**snpc-3.2, snRNA-activating protein complex subunit 3 in Caenorhabditis elegans [Q965U6]**

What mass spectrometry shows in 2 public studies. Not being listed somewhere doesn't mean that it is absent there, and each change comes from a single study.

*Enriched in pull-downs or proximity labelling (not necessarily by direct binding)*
• DAF-16::TurboID pull-down vs control line pull-down, wild-type background — streptavidin pull-downs of biotinylated proteins from whole Caenorhabditis elegans animals — quantified only in DAF-16 wild type (n=3)
• DAF-16::TurboID pull-down in daf-2(e1370) vs control line pull-down — streptavidin pull-downs of biotinylated proteins from whole Caenorhabditis elegans animals — quantified only in DAF-16 daf-2 (n=3)
• TurboID::NPP-14 pull-down vs TurboID::PIE-1 3'UTR control — TurboID proximity-labelling pull-downs from adult Caenorhabditis elegans — 3.1x (n=3)